== pfpI (Protease PfpI), Pseudomonas putida ==

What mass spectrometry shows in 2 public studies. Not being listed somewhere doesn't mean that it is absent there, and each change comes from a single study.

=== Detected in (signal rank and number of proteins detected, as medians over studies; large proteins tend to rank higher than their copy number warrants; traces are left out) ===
* cultured cells: #1600 of 3700 (1 study)

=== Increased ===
* 24 h vs 8 h in deepwell plates, in Pseudomonas putida KT2440 engineered strain 2595: quantified only in deepwell 24 h (n=3)
* 48 h vs 8 h in deepwell plates, in Pseudomonas putida KT2440 engineered strain 2595: quantified only in deepwell 48 h (n=3)
* 24 h vs 8 h in tubes, in Pseudomonas putida KT2440 engineered strain 2595: quantified only in tube 24 h (n=3)
* 48 h vs 8 h in tubes, in Pseudomonas putida KT2440 engineered strain 2595: quantified only in tube 48 h (n=3)